Arabidopsis thaliana OASA2 – Putative inactive cysteine synthase 2

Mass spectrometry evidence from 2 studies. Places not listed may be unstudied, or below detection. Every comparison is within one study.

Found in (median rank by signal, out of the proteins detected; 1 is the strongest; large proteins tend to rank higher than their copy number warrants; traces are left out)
* seedling (Arabidopsis thaliana with Actinacidiphila cocklensis)  rank 860 of 2400 (1 study)
* seedling (Arabidopsis thaliana with Actinacidiphila bryophytorum)  rank 920 of 2400 (1 study)

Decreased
* carbon starvation vs control with carbon, in Arabidopsis thaliana Col-0 plants: 2.2× (n=4)